**BT_2632 – Metal-independent alpha-mannosidase in Bacteroides thetaiotaomicron [Q8A4G7]**

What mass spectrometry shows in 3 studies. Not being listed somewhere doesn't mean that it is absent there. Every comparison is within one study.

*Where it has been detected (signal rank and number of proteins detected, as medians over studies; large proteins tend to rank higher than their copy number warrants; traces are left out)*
- cultured cells  no. 920 of 1800 (2 studies, 870 to 980)

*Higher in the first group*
- rokA (glucokinase) deletion vs wild type — whole cells of Bacteroides thetaiotaomicron VPI-5482 — 1.9-fold (n=5)
- rokA deletion in ppGpp0 background vs ppGpp0 alone — whole cells of Bacteroides thetaiotaomicron VPI-5482 — 1.9-fold (n=6)

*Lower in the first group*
- egg-white protein vs yeast protein as sole carbon source — Bacteroides thetaiotaomicron VPI-5482 cultures in minimal medium — 8.6-fold (n=4)
- BT1221 (G6PDH) deletion vs wild type — whole cells of Bacteroides thetaiotaomicron VPI-5482 — 2-fold (n=6)